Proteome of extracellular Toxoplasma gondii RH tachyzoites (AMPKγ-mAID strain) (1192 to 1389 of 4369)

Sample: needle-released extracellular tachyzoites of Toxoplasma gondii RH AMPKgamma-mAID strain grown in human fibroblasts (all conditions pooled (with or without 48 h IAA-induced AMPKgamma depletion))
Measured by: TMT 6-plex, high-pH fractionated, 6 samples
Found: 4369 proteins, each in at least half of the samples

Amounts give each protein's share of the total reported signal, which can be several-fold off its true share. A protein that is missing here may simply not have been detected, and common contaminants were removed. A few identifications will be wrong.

| rank | gene | protein | abundance (%) |
| --- | --- | --- | --- |
| 1192 | TGGT1_217000 | Uncharacterized protein | 0.023 |
| 1193 | TGGT1_304650 | histidine acid phosphatase superfamily protein | 0.023 |
| 1194 | TGGT1_219630 | flavodoxin domain-containing protein | 0.023 |
| 1195 | TGGT1_320110 | proliferating cell nuclear antigen PCNA2 | 0.023 |
| 1196 | TGGT1_257150 | NOT2 / NOT3 / NOT5 family protein | 0.023 |
| 1197 | TGGT1_243950 | putative prohibitin | 0.023 |
| 1198 | TGGT1_276210 | phosphoglycerate mutase family protein | 0.023 |
| 1199 | TGGT1_290030 | Transmembrane protein | 0.023 |
| 1200 | TGGT1_288040 | Uncharacterized protein | 0.023 |
| 1201 | TGGT1_219682 | putative pyruvate dehydrogenase kinase | 0.023 |
| 1202 | TGGT1_270840 | poly(ADP-ribose) polymerase catalytic domain-containing protein | 0.023 |
| 1203 | TGGT1_205240 | cleft lip and palate transmembrane protein 1 (clptm1) protein | 0.023 |
| 1204 | TGGT1_278960 | Transmembrane protein | 0.023 |
| 1205 | TGGT1_271350 | bifunctional protein FolC subfamily protein | 0.023 |
| 1206 | TGGT1_242625 | ATPase family associated with various cellular activities (AAA) subfamily protein | 0.023 |
| 1207 | TGGT1_227620 | dense granule protein GRA2 | 0.023 |
| 1208 | TGGT1_285268 | DnaJ domain-containing protein | 0.023 |
| 1209 | TGGT1_313240 | putative ethylene-responsive RNA helicase | 0.023 |
| 1210 | TGGT1_267100 | protein phosphatase 2C domain-containing protein | 0.023 |
| 1211 | TGGT1_283550 | Uncharacterized protein | 0.023 |
| 1212 | TGGT1_240710 | RNA recognition motif-containing protein | 0.023 |
| 1213 | TGGT1_315530 | CNH domain-containing protein | 0.023 |
| 1214 | TGGT1_257740 | UMP-CMP kinase | 0.023 |
| 1215 | TGGT1_284780 | Integral membrane bound transporter domain-containing protein | 0.023 |
| 1216 | TGGT1_267650 | Uncharacterized protein | 0.023 |
| 1217 | TGGT1_264990 | Uncharacterized protein | 0.023 |
| 1218 | TGGT1_258870B | Transmembrane protein | 0.023 |
| 1219 | TGGT1_315410 | SAG-related sequence SRS53F | 0.023 |
| 1220 | TGGT1_231140 | ribosomal protein RPS25 | 0.023 |
| 1221 | TGGT1_209060 | thrombospondin type 1 domain-containing protein | 0.023 |
| 1222 | TGGT1_238880 | RNA polymerase I specific transcription initiation factor RRN3 | 0.023 |
| 1223 | TGGT1_226570 | Uncharacterized protein | 0.023 |
| 1224 | TGGT1_314090 | proteasome beta subunit | 0.022 |
| 1225 | TGGT1_287270 | Transmembrane protein | 0.022 |
| 1226 | TGGT1_316520 | 1,4-alpha-glucan-branching enzyme | 0.022 |
| 1227 | TGGT1_311500 | ThiF family protein | 0.022 |
| 1228 | TGGT1_310320 | calreticulin family protein | 0.022 |
| 1229 | TGGT1_289880 | Transmembrane protein | 0.022 |
| 1230 | TGGT1_244100 | snoRNA binding domain-containing protein | 0.022 |
| 1231 | TGGT1_222952 | phosphohistidine phosphatase | 0.022 |
| 1232 | TGGT1_254900 | putative proteasome subunit beta type 2 | 0.022 |
| 1233 | TGGT1_277910 | thrombospondin type 1 domain-containing protein | 0.022 |
| 1234 | TGGT1_201700 | WD domain, G-beta repeat-containing protein | 0.022 |
| 1235 | TGGT1_237560 | iron-sulfur cluster protein ISCU | 0.022 |
| 1236 | TGGT1_266090 | Transmembrane protein | 0.022 |
| 1237 | TGGT1_218420 | WD domain, G-beta repeat-containing protein | 0.022 |
| 1238 | TGGT1_289080 | HEAT repeat-containing protein | 0.022 |
| 1239 | TGGT1_270880 | RNA recognition motif-containing protein | 0.022 |
| 1240 | TGGT1_226680 | Uncharacterized protein | 0.022 |
| 1241 | TGGT1_260240 | ccr4-associated factor family protein | 0.022 |
| 1242 | TGGT1_293060 | SPRY domain-containing protein | 0.022 |
| 1243 | TGGT1_289290 | Uncharacterized protein | 0.022 |
| 1244 | TGGT1_318730 | glycosyl transferase | 0.022 |
| 1245 | TGGT1_281640 | Transmembrane protein | 0.022 |
| 1246 | TGGT1_255250 | putative tRNA (cytosine(34)-C(5))-methyltransferase | 0.022 |
| 1247 | TGGT1_314750 | Ribosomal L1p/L10e family protein | 0.022 |
| 1248 | TGGT1_315610 | Uncharacterized protein | 0.022 |
| 1249 | TGGT1_261580 | histone H2AX | 0.022 |
| 1250 | TGGT1_320010 | Uncharacterized protein | 0.022 |
| 1251 | TGGT1_248290 | WD domain, G-beta repeat-containing protein | 0.022 |
| 1252 | TGGT1_258130 | Rab1 protein | 0.022 |
| 1253 | TGGT1_253040 | actin-related protein ARP4A | 0.022 |
| 1254 | TGGT1_236840 | putative zinc finger (C-x8-C-x5-C-x3-H)-2 | 0.022 |
| 1255 | TGGT1_289380 | Transmembrane protein | 0.022 |
| 1256 | TGGT1_259710 | protein kinase | 0.022 |
| 1257 | TGGT1_236080 | replication factor-a protein 1 (rpa1) subfamily protein | 0.022 |
| 1258 | TGGT1_295850 | cyclic nucleotide-binding domain-containing protein | 0.022 |
| 1259 | TGGT1_247380 | LEM3/CDC50 family protein | 0.022 |
| 1260 | TGGT1_208830 | Uncharacterized protein | 0.022 |
| 1261 | TGGT1_265520 | Uncharacterized protein | 0.022 |
| 1262 | TGGT1_203490 | GNL3L/Grn1 GTPase | 0.022 |
| 1263 | TGGT1_233260 | putative GTP-binding protein | 0.022 |
| 1264 | TGGT1_249030 | endonuclease/exonuclease/phosphatase family protein | 0.022 |
| 1265 | TGGT1_290840 | serine protease | 0.021 |
| 1266 | TGGT1_318140 | SART-1 family protein | 0.021 |
| 1267 | TGGT1_211090 | aminotransferase, class V superfamily protein | 0.021 |
| 1268 | TGGT1_280740 | signal peptidase | 0.021 |
| 1269 | TGGT1_248460 | putative ubiquitin | 0.021 |
| 1270 | TGGT1_262430 | 4-hydroxy-3-methylbut-2-en-1-yl diphosphate synthase | 0.021 |
| 1271 | TGGT1_318525 | Uncharacterized protein | 0.021 |
| 1272 | TGGT1_217220 | zinc finger, C3HC4 type (RING finger) domain-containing protein | 0.021 |
| 1273 | TGGT1_258080 | TATA element modulatory factor 1 TATA binding domain-containing protein | 0.021 |
| 1274 | TGGT1_290700 | Transmembrane protein | 0.021 |
| 1275 | TGGT1_205570 | Bacterial surface antigen (D15) domain-containing protein | 0.021 |
| 1276 | TGGT1_306190 | Uncharacterized protein | 0.021 |
| 1277 | TGGT1_301420 | Spindle assembly abnormal protein 6 N-terminal domain-containing protein | 0.021 |
| 1278 | TGGT1_226510 | Sec23/Sec24 trunk domain-containing protein | 0.021 |
| 1279 | TGGT1_308000 | Gpi16 subunit, GPI transamidase component protein | 0.021 |
| 1280 | TGGT1_260370 | AtPH1 family protein | 0.021 |
| 1281 | TGGT1_239410 | RNA recognition motif protein | 0.021 |
| 1282 | TGGT1_289000 | Uncharacterized protein | 0.021 |
| 1283 | TGGT1_223410 | putative eukaryotic initiation factor-4E | 0.021 |
| 1284 | TGGT1_289190 | tetratricopeptide repeat-containing protein | 0.021 |
| 1285 | TGGT1_267600 | FHA domain-containing protein | 0.021 |
| 1286 | TGGT1_267550 | leucine-rich repeat protein LRR1 | 0.021 |
| 1287 | TGGT1_308580 | Lon protease family protein | 0.021 |
| 1288 | TGGT1_269770 | WD domain, G-beta repeat-containing protein | 0.021 |
| 1289 | TGGT1_219790A | pre-mRNA processing factor PRP3 | 0.021 |
| 1290 | TGGT1_207830 | MORN repeat-containing protein | 0.021 |
| 1291 | TGGT1_228400 | WD domain, G-beta repeat-containing protein | 0.021 |
| 1292 | TGGT1_242830 | putative XRN 5-3 exonuclease | 0.021 |
| 1293 | TGGT1_275490 | Uncharacterized protein | 0.021 |
| 1294 | TGGT1_267580 | cyclin2 related protein | 0.021 |
| 1295 | TGGT1_294420 | programmed cell death protein 2, c-terminal domain-containing protein | 0.021 |
| 1296 | TGGT1_304500 | Transmembrane protein | 0.021 |
| 1297 | TGGT1_265150 | Uncharacterized protein | 0.021 |
| 1298 | TGGT1_212980 | K Homology domain-containing protein | 0.021 |
| 1299 | TGGT1_213670 | Formation of crista junctions protein 1 | 0.021 |
| 1300 | TGGT1_246940 | Uncharacterized protein | 0.021 |
| 1301 | TGGT1_281580 | putative PP2C | 0.021 |
| 1302 | TGGT1_212310 | vacuolar ATP synthetase | 0.021 |
| 1303 | TGGT1_246550 | aspartyl protease ASP3 | 0.021 |
| 1304 | TGGT1_249170 | Ras family protein | 0.021 |
| 1305 | TGGT1_275370 | SAG-related sequence SRS47C | 0.021 |
| 1306 | TGGT1_235700 | sedoheptulose-1,7-bisphosphatase | 0.021 |
| 1307 | TGGT1_272770 | Uncharacterized protein | 0.021 |
| 1308 | TGGT1_209190 | ABC transporter transmembrane region domain-containing protein | 0.021 |
| 1309 | TGGT1_308040 | ZPR1 zinc finger domain-containing protein | 0.021 |
| 1310 | TGGT1_209420 | Uncharacterized protein | 0.021 |
| 1311 | TGGT1_310630 | CDK5 regulatory subunit-associated protein 3 | 0.021 |
| 1312 | TGGT1_209800 | formate/nitrite transporter protein | 0.021 |
| 1313 | TGGT1_312600 | heat shock protein HSP21 | 0.021 |
| 1314 | TGGT1_226620 | Uncharacterized protein | 0.021 |
| 1315 | TGGT1_226600 | putative syntaxin 5 | 0.021 |
| 1316 | TGGT1_202840 | FHA domain-containing protein | 0.021 |
| 1317 | TGGT1_218590 | protein phosphatase 2C domain-containing protein | 0.021 |
| 1318 | TGGT1_230690 | LNS2 (Lipin/Ned1/Smp2) protein | 0.021 |
| 1319 | TGGT1_316250 | Uncharacterized protein | 0.021 |
| 1320 | TGGT1_244440 | nucleoside transporter protein | 0.02 |
| 1321 | TGGT1_244210 | RNA polymerase-associated protein RTF1 | 0.02 |
| 1322 | TGGT1_315140 | WD domain, G-beta repeat-containing protein | 0.02 |
| 1323 | TGGT1_233350 | putative nuclear transport factor 2 | 0.02 |
| 1324 | TGGT1_272600 | adaptin c-terminal domain-containing protein | 0.02 |
| 1325 | TGGT1_230510 | Transmembrane protein | 0.02 |
| 1326 | TGGT1_248370 | putative prefoldin subunit 6 | 0.02 |
| 1327 | TGGT1_263720 | HMG (high mobility group) box domain-containing protein | 0.02 |
| 1328 | TGGT1_247330 | Symplekin C-terminal domain-containing protein | 0.02 |
| 1329 | TGGT1_216050 | tetratricopeptide repeat-containing protein | 0.02 |
| 1330 | TGGT1_313860 | regulator of chromosome condensation (RCC1) repeat-containing protein | 0.02 |
| 1331 | TGGT1_208450 | protease inhibitor PI2 | 0.02 |
| 1332 | TGGT1_255450 | Uncharacterized protein | 0.02 |
| 1333 | TGGT1_300380 | putative endoplasmic reticulum oxidoreductin | 0.02 |
| 1334 | TGGT1_306210 | RNA polymerase II accessory factor CDC73 | 0.02 |
| 1335 | TGGT1_254520 | mediator complex subunit MED11 | 0.02 |
| 1336 | TGGT1_285510 | CHCH domain-containing protein | 0.02 |
| 1337 | TGGT1_235620 | deoxyhypusine synthase | 0.02 |
| 1338 | TGGT1_202300 | putative inosine triphosphate pyrophosphatase | 0.02 |
| 1339 | TGGT1_312260 | WD domain, G-beta repeat-containing protein | 0.02 |
| 1340 | TGGT1_265020 | putative arabinogalactan protein | 0.02 |
| 1341 | TGGT1_267590 | Transmembrane protein | 0.02 |
| 1342 | TGGT1_244380 | cactin | 0.02 |
| 1343 | TGGT1_313830 | AARP2CN (NUC121) domain-containing protein | 0.02 |
| 1344 | TGGT1_269710 | TFIIS N-terminal domain-containing protein | 0.02 |
| 1345 | TGGT1_312622 | DUF803 domain-containing protein | 0.02 |
| 1346 | TGGT1_291330 | RNA recognition motif-containing protein | 0.02 |
| 1347 | TGGT1_311890 | Uncharacterized protein | 0.02 |
| 1348 | TGGT1_227450 | hydrolase, NUDIX family protein | 0.02 |
| 1349 | TGGT1_310760 | protein phosphatase 2C domain-containing protein | 0.02 |
| 1350 | TGGT1_236140 | Signal recognition particle domain protein | 0.02 |
| 1351 | TGGT1_209280 | Uncharacterized protein | 0.02 |
| 1352 | TGGT1_207990 | ribosomal RNA large subunit methyltransferase J protein | 0.02 |
| 1353 | TGGT1_252380 | PhoD-like phosphatase metallophosphatase domain-containing protein | 0.02 |
| 1354 | TGGT1_268760 | Uncharacterized protein | 0.02 |
| 1355 | TGGT1_237180 | Uncharacterized protein | 0.02 |
| 1356 | TGGT1_306670 | NADH-ubiquinone reductase complex 1 MLRQ subunit | 0.02 |
| 1357 | TGGT1_310860 | U5 snRNP-specific protein | 0.02 |
| 1358 | TGGT1_216510 | putative thioredoxin | 0.02 |
| 1359 | TGGT1_312280 | putative pre-mRNA-splicing factor ATP-dependent RNA helicase | 0.02 |
| 1360 | TGGT1_244020 | activator of hsp90 atpase 1 family protein | 0.02 |
| 1361 | TGGT1_314860 | zinc knuckle domain-containing protein | 0.02 |
| 1362 | TGGT1_215460 | ribosomal protein RPS24 | 0.02 |
| 1363 | TGGT1_264770 | Uncharacterized protein | 0.02 |
| 1364 | TGGT1_234270 | Uncharacterized protein | 0.02 |
| 1365 | TGGT1_250880 | kinase, pfkB family protein | 0.02 |
| 1366 | TGGT1_209100 | PUB domain-containing protein | 0.02 |
| 1367 | TGGT1_227390 | SET domain-containing protein | 0.02 |
| 1368 | TGGT1_306895 | Transmembrane protein | 0.02 |
| 1369 | TGGT1_203450 | DUF3228 domain-containing protein | 0.02 |
| 1370 | TGGT1_214220 | Uncharacterized protein | 0.02 |
| 1371 | TGGT1_267660 | Uncharacterized protein | 0.02 |
| 1372 | TGGT1_301180 | SAG-related sequence SRS19F | 0.02 |
| 1373 | TGGT1_258500 | Ribosomal RNA-processing protein 7 C-terminal domain-containing protein | 0.02 |
| 1374 | TGGT1_233160 | Homeodomain-like domain protein | 0.019 |
| 1375 | TGGT1_227610 | TRAPPC10/Trs130 N-terminal domain-containing protein | 0.019 |
| 1376 | TGGT1_224130 | RL domain-containing protein | 0.019 |
| 1377 | TGGT1_265420 | At4g15545-like C-terminal domain-containing protein | 0.019 |
| 1378 | TGGT1_267480 | putative tRNA (guanine(26)-N(2))-dimethyltransferase | 0.019 |
| 1379 | TGGT1_223760 | Uncharacterized protein | 0.019 |
| 1380 | TGGT1_289620 | cathepsin CPC1 | 0.019 |
| 1381 | TGGT1_227800 | EF hand domain-containing protein | 0.019 |
| 1382 | TGGT1_297530 | DNA-directed RNA polymerase I RPA2 | 0.019 |
| 1383 | TGGT1_236910 | putative U2 snRNP auxiliary factor | 0.019 |
| 1384 | TGGT1_216020 | peptidase family c78 protein | 0.019 |
| 1385 | TGGT1_269960 | 14-3-3 superfamily protein | 0.019 |
| 1386 | TGGT1_290940 | EMP/nonaspanin domain family protein | 0.019 |
| 1387 | TGGT1_288570 | Uncharacterized protein | 0.019 |
| 1388 | TGGT1_232060 | Peptidase family T4 protein | 0.019 |
| 1389 | TGGT1_201800 | Thioredoxin domain-containing protein | 0.019 |